## Aedes aegypti 5576266 – 26S proteasome subunit S9 [Q16M56]

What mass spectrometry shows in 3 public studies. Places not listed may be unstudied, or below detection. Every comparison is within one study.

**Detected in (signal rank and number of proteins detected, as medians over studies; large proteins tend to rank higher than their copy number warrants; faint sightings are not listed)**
- testis (Aedes aegypti with Wolbachia pipientis) — #320 of 2400 (1 study)
- embryo (Aedes aegypti with Wolbachia pipientis) — #220 of 1000 (1 study)
- Aag-2 cells (Aedes aegypti with Chikungunya virus) — #310 of 1300 (1 study)
- Aag-2 cells — #360 of 1400 (1 study)
- midgut — #690 of 2900 (1 study)